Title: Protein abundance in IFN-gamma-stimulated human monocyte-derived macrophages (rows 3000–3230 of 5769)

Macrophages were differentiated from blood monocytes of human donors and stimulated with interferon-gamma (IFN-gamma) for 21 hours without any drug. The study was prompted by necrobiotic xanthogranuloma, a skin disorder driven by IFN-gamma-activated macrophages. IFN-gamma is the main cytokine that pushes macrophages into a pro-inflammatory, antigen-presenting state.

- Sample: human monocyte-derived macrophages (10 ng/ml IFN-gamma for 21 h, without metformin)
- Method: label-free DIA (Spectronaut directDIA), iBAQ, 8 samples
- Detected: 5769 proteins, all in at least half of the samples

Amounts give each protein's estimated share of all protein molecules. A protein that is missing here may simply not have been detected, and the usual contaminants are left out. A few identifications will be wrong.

3000. SARS2 – Serine--tRNA ligase, mitochondrial; 9.6 ppm
3001. RPS6KA1 – Ribosomal protein S6 kinase alpha-1; 9.6 ppm
3002. C1orf122 – Uncharacterized protein C1orf122; 9.6 ppm
3003. FECH – Ferrochelatase, mitochondrial; 9.6 ppm
3004. TRIP6 – Thyroid receptor-interacting protein 6; 9.6 ppm
3005. ACOT8 – Acyl-coenzyme A thioesterase 8; 9.6 ppm
3006. ASRGL1 – Isoaspartyl peptidase/L-asparaginase; 9.6 ppm
3007. CAD – Multifunctional protein CAD; 9.6 ppm
3008. COQ5 – 2-methoxy-6-polyprenyl-1,4-benzoquinol methylase, mitochondrial; 9.5 ppm
3009. TBCE – Tubulin-specific chaperone E; 9.5 ppm
3010. MAPRE3 – Microtubule-associated protein RP/EB family member 3; 9.5 ppm
3011. CYB5R4 – Cytochrome b5 reductase 4; 9.5 ppm
3012. LCMT1 – Leucine carboxyl methyltransferase 1; 9.5 ppm
3013. IL1B – Interleukin-1 beta; 9.5 ppm, seen in 7 of 8
3014. TMEM106A – Transmembrane protein 106A; 9.5 ppm
3015. SPAG7 – Sperm-associated antigen 7; 9.5 ppm
3016. MCFD2 – Multiple coagulation factor deficiency protein 2; 9.5 ppm
3017. PDHX – Pyruvate dehydrogenase protein X component, mitochondrial; 9.5 ppm
3018. RANBP2 – E3 SUMO-protein ligase RanBP2; 9.5 ppm
3019. GIMAP7 – GTPase IMAP family member 7; 9.5 ppm
3020. PNPLA6 – Patatin-like phospholipase domain-containing protein 6; 9.5 ppm
3021. ATP6AP2 – Renin receptor; 9.5 ppm
3022. DAPP1 – Dual adapter for phosphotyrosine and 3-phosphotyrosine and 3-phosphoinositide; 9.4 ppm
3023. OTULIN – Ubiquitin thioesterase otulin; 9.4 ppm
3024. SLC27A4 – Long-chain fatty acid transport protein 4; 9.4 ppm
3025. SIRT2 – NAD-dependent protein deacetylase sirtuin-2; 9.4 ppm
3026. RHOT1 – Mitochondrial Rho GTPase 1; 9.4 ppm
3027. CLCC1 – Chloride channel CLIC-like protein 1; 9.4 ppm
3028. JUN – Transcription factor Jun; 9.4 ppm
3029. OSBPL11 – Oxysterol-binding protein-related protein 11; 9.4 ppm
3030. CLN5 – Bis(monoacylglycero)phosphate synthase CLN5; 9.4 ppm
3031. ITPR2 – Inositol 1,4,5-trisphosphate-gated calcium channel ITPR2; 9.4 ppm
3032. MRPL19 – Large ribosomal subunit protein bL19m; 9.4 ppm
3033. CWF19L1 – CWF19-like protein 1; 9.4 ppm
3034. NCS1 – Neuronal calcium sensor 1; 9.4 ppm
3035. CNOT3 – CCR4-NOT transcription complex subunit 3; 9.4 ppm
3036. RIPOR1 – Rho family-interacting cell polarization regulator 1; 9.4 ppm
3037. ITSN2 – Intersectin-2; 9.4 ppm
3038. ATF3 – Cyclic AMP-dependent transcription factor ATF-3; 9.4 ppm
3039. BTN3A3 – Butyrophilin subfamily 3 member A3; 9.3 ppm
3040. IKBKB – Inhibitor of nuclear factor kappa-B kinase subunit beta; 9.3 ppm
3041. HECTD3 – E3 ubiquitin-protein ligase HECTD3; 9.3 ppm
3042. DHRS9 – Dehydrogenase/reductase SDR family member 9; 9.3 ppm
3043. SLC12A7 – Solute carrier family 12 member 7; 9.3 ppm
3044. REXO2 – Oligoribonuclease, mitochondrial; 9.3 ppm
3045. ARHGEF7 – Rho guanine nucleotide exchange factor 7; 9.3 ppm
3046. CUL5 – Cullin-5; 9.3 ppm
3047. CRYZL1 – Quinone oxidoreductase-like protein 1; 9.3 ppm
3048. TSC22D4 – TSC22 domain family protein 4; 9.3 ppm
3049. YY1 – Transcriptional repressor protein YY1; 9.3 ppm
3050. UBE4A – Ubiquitin conjugation factor E4 A; 9.3 ppm
3051. SNX4 – Sorting nexin-4; 9.2 ppm
3052. ACAD8 – Isobutyryl-CoA dehydrogenase, mitochondrial; 9.2 ppm
3053. ICAM3 – Intercellular adhesion molecule 3; 9.2 ppm
3054. CARS2 – Probable cysteine--tRNA ligase, mitochondrial; 9.2 ppm
3055. MRPL1 – Large ribosomal subunit protein uL1m; 9.2 ppm
3056. PGGT1B – Geranylgeranyl transferase type-1 subunit beta; 9.2 ppm
3057. MLKL – Mixed lineage kinase domain-like protein; 9.2 ppm
3058. DTNBP1 – Dysbindin; 9.2 ppm
3059. ALG11 – GDP-Man:Man(3)GlcNAc(2)-PP-Dol alpha-1,2-mannosyltransferase; 9.2 ppm
3060. NUP210 – Nuclear pore membrane glycoprotein 210; 9.2 ppm
3061. EXOC2 – Exocyst complex component 2; 9.2 ppm
3062. IFT25 – Intraflagellar transport protein 25 homolog; 9.1 ppm
3063. TMPPE – Transmembrane protein with metallophosphoesterase domain; 9.1 ppm
3064. CRTAP – Cartilage-associated protein; 9.1 ppm
3065. NDUFA7 – NADH dehydrogenase [ubiquinone] 1 alpha subcomplex subunit 7; 9.1 ppm
3066. DAPK1 – Death-associated protein kinase 1; 9.1 ppm
3067. SRRM1 – Serine/arginine repetitive matrix protein 1; 9.1 ppm
3068. ODR4 – Protein odr-4 homolog; 9.1 ppm
3069. COG5 – Conserved oligomeric Golgi complex subunit 5; 9.1 ppm
3070. ACSF3 – Malonate--CoA ligase ACSF3, mitochondrial; 9.1 ppm
3071. DPYD – Dihydropyrimidine dehydrogenase [NADP(+)]; 9.1 ppm
3072. DAGLB – Diacylglycerol lipase-beta; 9.1 ppm
3073. CLIP2 – CAP-Gly domain-containing linker protein 2; 9.1 ppm
3074. UBE2H – Ubiquitin-conjugating enzyme E2 H; 9 ppm
3075. PCCA – Propionyl-CoA carboxylase alpha chain, mitochondrial; 9 ppm
3076. MFSD10 – Major facilitator superfamily domain-containing protein 10; 9 ppm
3077. ELMOD2 – ELMO domain-containing protein 2; 9 ppm
3078. MAFF – Transcription factor MafF; 9 ppm
3079. DEGS1 – Sphingolipid delta(4)-desaturase DES1; 9 ppm
3080. ZPR1 – Zinc finger protein ZPR1; 9 ppm
3081. NPM3 – Nucleoplasmin-3; 9 ppm
3082. TBC1D2 – TBC1 domain family member 2A; 9 ppm
3083. TUBB3 – Tubulin beta-3 chain; 9 ppm
3084. GTF2I – General transcription factor II-I; 9 ppm
3085. VPS41 – Vacuolar protein sorting-associated protein 41 homolog; 9 ppm
3086. RABL3 – Rab-like protein 3; 9 ppm
3087. ALAS1 – 5-aminolevulinate synthase, non-specific, mitochondrial; 9 ppm
3088. CRELD2 – Protein disulfide isomerase CRELD2; 9 ppm
3089. CUL4A – Cullin-4A; 8.9 ppm
3090. CFB – Complement factor B; 8.9 ppm
3091. ECM1 – Extracellular matrix protein 1; 8.9 ppm
3092. CHCHD5 – Coiled-coil-helix-coiled-coil-helix domain-containing protein 5; 8.9 ppm
3093. ETFDH – Electron transfer flavoprotein-ubiquinone oxidoreductase, mitochondrial; 8.9 ppm
3094. IRAK4 – Interleukin-1 receptor-associated kinase 4; 8.9 ppm
3095. ARMC10 – Armadillo repeat-containing protein 10; 8.9 ppm
3096. UBR4 – E3 ubiquitin-protein ligase UBR4; 8.9 ppm
3097. RILPL2 – RILP-like protein 2; 8.9 ppm
3098. NUP155 – Nuclear pore complex protein Nup155; 8.9 ppm
3099. NUP133 – Nuclear pore complex protein Nup133; 8.9 ppm
3100. CPSF2 – Cleavage and polyadenylation specificity factor subunit 2; 8.9 ppm
3101. SCYL1 – N-terminal kinase-like protein; 8.9 ppm
3102. MRPL13 – Large ribosomal subunit protein uL13m; 8.8 ppm
3103. NT5C – 5'(3')-deoxyribonucleotidase, cytosolic type; 8.8 ppm
3104. URM1 – Ubiquitin-related modifier 1; 8.8 ppm
3105. SLC11A1 – Natural resistance-associated macrophage protein 1; 8.8 ppm
3106. PPP1R21 – Protein phosphatase 1 regulatory subunit 21; 8.8 ppm
3107. DHRS7B – Dehydrogenase/reductase SDR family member 7B; 8.8 ppm
3108. MRPL22 – Large ribosomal subunit protein uL22m; 8.8 ppm
3109. NUDT9 – ADP-ribose pyrophosphatase, mitochondrial; 8.8 ppm
3110. CD82 – CD82 antigen; 8.8 ppm
3111. TMEM126A – Transmembrane protein 126A; 8.8 ppm
3112. YJU2 – Splicing factor YJU2; 8.8 ppm, seen in 7 of 8
3113. SLC9A6 – Sodium/hydrogen exchanger 6; 8.8 ppm
3114. POMP – Proteasome maturation protein; 8.8 ppm
3115. MYO1D – Unconventional myosin-Id; 8.7 ppm
3116. PFKM – ATP-dependent 6-phosphofructokinase, muscle type; 8.7 ppm
3117. MPO – Myeloperoxidase; 8.7 ppm
3118. SLC43A2 – Large neutral amino acids transporter small subunit 4; 8.7 ppm
3119. NUDT19 – Acyl-coenzyme A diphosphatase NUDT19; 8.7 ppm
3120. LGALS8 – Galectin-8; 8.7 ppm
3121. LIPA – Lysosomal acid lipase/cholesteryl ester hydrolase; 8.7 ppm
3122. TP53I11 – Tumor protein p53-inducible protein 11; 8.7 ppm
3123. ALG1 – Chitobiosyldiphosphodolichol beta-mannosyltransferase; 8.7 ppm
3124. TIMM10B – Mitochondrial import inner membrane translocase subunit Tim10 B; 8.7 ppm
3125. EXOSC2 – Exosome complex component RRP4; 8.7 ppm
3126. ANTXR2 – Anthrax toxin receptor 2; 8.7 ppm
3127. CPSF3 – Cleavage and polyadenylation specificity factor subunit 3; 8.7 ppm
3128. FKBP9 – Peptidyl-prolyl cis-trans isomerase FKBP9; 8.7 ppm
3129. TOMM34 – Mitochondrial import receptor subunit TOM34; 8.6 ppm
3130. MFN2 – Mitofusin-2; 8.6 ppm
3131. ADAM17 – Disintegrin and metalloproteinase domain-containing protein 17; 8.6 ppm
3132. LRCH3 – DISP complex protein LRCH3; 8.6 ppm
3133. PDCD1LG2 – Programmed cell death 1 ligand 2; 8.6 ppm
3134. PGPEP1 – Pyroglutamyl-peptidase 1; 8.6 ppm
3135. SDSL – Serine dehydratase-like; 8.6 ppm
3136. CD209 – CD209 antigen; 8.6 ppm, seen in 7 of 8
3137. HLA-DQA1 – HLA class II histocompatibility antigen, DQ alpha 1 chain; 8.6 ppm, seen in 6 of 8
3138. ARHGEF11 – Rho guanine nucleotide exchange factor 11; 8.6 ppm
3139. TICAM2 – TIR domain-containing adapter molecule 2; 8.6 ppm
3140. MRPS26 – Small ribosomal subunit protein mS26; 8.5 ppm
3141. RANBP9 – Ran-binding protein 9; 8.5 ppm
3142. TMED8 – Protein TMED8; 8.5 ppm
3143. CHD4 – Chromodomain-helicase-DNA-binding protein 4; 8.5 ppm
3144. ADAP2 – Arf-GAP with dual PH domain-containing protein 2; 8.5 ppm
3145. RCN2 – Reticulocalbin-2; 8.5 ppm
3146. MFF – Mitochondrial fission factor; 8.5 ppm
3147. VSIR – V-type immunoglobulin domain-containing suppressor of T-cell activation; 8.5 ppm
3148. POLE3 – DNA polymerase epsilon subunit 3; 8.5 ppm
3149. SSU72 – RNA polymerase II subunit A C-terminal domain phosphatase SSU72; 8.5 ppm
3150. RSL24D1 – Probable ribosome biogenesis protein RLP24; 8.5 ppm, seen in 7 of 8
3151. VPS51 – Vacuolar protein sorting-associated protein 51 homolog; 8.5 ppm
3152. AKT1S1 – Proline-rich AKT1 substrate 1; 8.5 ppm
3153. CDK5 – Cyclin-dependent kinase 5; 8.4 ppm
3154. AKT1 – RAC-alpha serine/threonine-protein kinase; 8.4 ppm
3155. DRG2 – Developmentally-regulated GTP-binding protein 2; 8.4 ppm
3156. BCL7C – B-cell CLL/lymphoma 7 protein family member C; 8.4 ppm
3157. ADAMDEC1 – ADAM DEC1; 8.4 ppm
3158. GGT1 – Glutathione hydrolase 1 proenzyme; 8.4 ppm
3159. CHCHD1 – Small ribosomal subunit protein mS37; 8.4 ppm
3160. RWDD1 – RWD domain-containing protein 1; 8.4 ppm
3161. PACS1 – Phosphofurin acidic cluster sorting protein 1; 8.4 ppm
3162. TMEM214 – Transmembrane protein 214; 8.4 ppm
3163. POLR2M – DNA-directed RNA polymerase II subunit GRINL1A, isoforms 4/5; 8.4 ppm
3164. SLC2A6 – Solute carrier family 2, facilitated glucose transporter member 6; 8.4 ppm
3165. ZFPL1 – Zinc finger protein-like 1; 8.4 ppm
3166. ITGAL – Integrin alpha-L; 8.3 ppm
3167. MZT2B – Mitotic-spindle organizing protein 2B; 8.3 ppm
3168. RMC1 – Regulator of MON1-CCZ1 complex; 8.3 ppm
3169. CKAP5 – Cytoskeleton-associated protein 5; 8.3 ppm
3170. PIGK – GPI-anchor transamidase; 8.3 ppm
3171. MBP – Myelin basic protein; 8.3 ppm
3172. HTT – Huntingtin; 8.3 ppm
3173. EFR3A – Protein EFR3 homolog A; 8.3 ppm
3174. GUSB – Beta-glucuronidase; 8.3 ppm
3175. CFAP20 – Cilia- and flagella-associated protein 20; 8.3 ppm
3176. YIF1A – Protein YIF1A; 8.3 ppm
3177. HSPA13 – Heat shock 70 kDa protein 13; 8.3 ppm
3178. XRCC4 – DNA repair protein XRCC4; 8.3 ppm
3179. HPS6 – BLOC-2 complex member HPS6; 8.2 ppm
3180. ADAM9 – Disintegrin and metalloproteinase domain-containing protein 9; 8.2 ppm
3181. FCN1 – Ficolin-1; 8.2 ppm
3182. FBXO7 – F-box only protein 7; 8.2 ppm
3183. NOP2 – 28S rRNA (cytosine(4447)-C(5))-methyltransferase; 8.2 ppm
3184. NUP153 – Nuclear pore complex protein Nup153; 8.2 ppm
3185. SLC12A9 – Solute carrier family 12 member 9; 8.2 ppm
3186. RBM4 – RNA-binding protein 4; 8.2 ppm
3187. CARD16 – Caspase recruitment domain-containing protein 16; 8.2 ppm
3188. FAS – Tumor necrosis factor receptor superfamily member 6; 8.2 ppm
3189. ISCA2 – Iron-sulfur cluster assembly 2 homolog, mitochondrial; 8.2 ppm
3190. C8orf82 – UPF0598 protein C8orf82; 8.2 ppm
3191. PIP4K2C – Phosphatidylinositol 5-phosphate 4-kinase type-2 gamma; 8.2 ppm
3192. MRPS2 – Small ribosomal subunit protein uS2m; 8.2 ppm
3193. HOMER3 – Homer protein homolog 3; 8.2 ppm
3194. CTBP2 – C-terminal-binding protein 2; 8.2 ppm
3195. RNASEH2C – Ribonuclease H2 subunit C; 8.2 ppm
3196. GBF1 – Golgi-specific brefeldin A-resistance guanine nucleotide exchange factor 1; 8.2 ppm
3197. ZC3H14 – Zinc finger CCCH domain-containing protein 14; 8.2 ppm
3198. STX10 – Syntaxin-10; 8.2 ppm
3199. PDS5A – Sister chromatid cohesion protein PDS5 homolog A; 8.2 ppm
3200. GOLGA7 – Golgin subfamily A member 7; 8.2 ppm
3201. NRP1 – Neuropilin-1; 8.1 ppm
3202. FXN – Frataxin, mitochondrial; 8.1 ppm
3203. SGK3 – Serine/threonine-protein kinase Sgk3; 8.1 ppm
3204. DOCK11 – Dedicator of cytokinesis protein 11; 8.1 ppm
3205. CRYBB1 – Beta-crystallin B1; 8.1 ppm
3206. ARMC8 – Armadillo repeat-containing protein 8; 8.1 ppm
3207. RBM5 – RNA-binding protein 5; 8.1 ppm
3208. PIH1D1 – PIH1 domain-containing protein 1; 8.1 ppm
3209. INPPL1 – Phosphatidylinositol 3,4,5-trisphosphate 5-phosphatase 2; 8.1 ppm
3210. CRTC2 – CREB-regulated transcription coactivator 2; 8.1 ppm
3211. ZNF326 – DBIRD complex subunit ZNF326; 8 ppm
3212. DHODH – Dihydroorotate dehydrogenase (quinone), mitochondrial; 8 ppm
3213. FN1 – Fibronectin; 8 ppm
3214. CSTF3 – Cleavage stimulation factor subunit 3; 8 ppm
3215. MMS19 – MMS19 nucleotide excision repair protein homolog; 8 ppm
3216. PDCL – Phosducin-like protein; 8 ppm
3217. CAMK2D – Calcium/calmodulin-dependent protein kinase type II subunit delta; 8 ppm
3218. METAP2 – Methionine aminopeptidase 2; 8 ppm
3219. TOMM20 – Mitochondrial import receptor subunit TOM20 homolog; 8 ppm
3220. PTER – N-acetyltaurine hydrolase; 8 ppm
3221. GALNT1 – Polypeptide N-acetylgalactosaminyltransferase 1; 8 ppm
3222. PCYOX1L – Prenylcysteine oxidase 1-like; 8 ppm
3223. NUP85 – Nuclear pore complex protein Nup85; 7.9 ppm
3224. IRF8 – Interferon regulatory factor 8; 7.9 ppm
3225. CD2BP2 – CD2 antigen cytoplasmic tail-binding protein 2; 7.9 ppm
3226. SLC4A7 – Sodium bicarbonate cotransporter 3; 7.9 ppm
3227. UBXN6 – UBX domain-containing protein 6; 7.9 ppm
3228. AOAH – Acyloxyacyl hydrolase; 7.9 ppm
3229. ARL6IP6 – ADP-ribosylation factor-like protein 6-interacting protein 6; 7.9 ppm
3230. EEFSEC – Selenocysteine-specific elongation factor; 7.9 ppm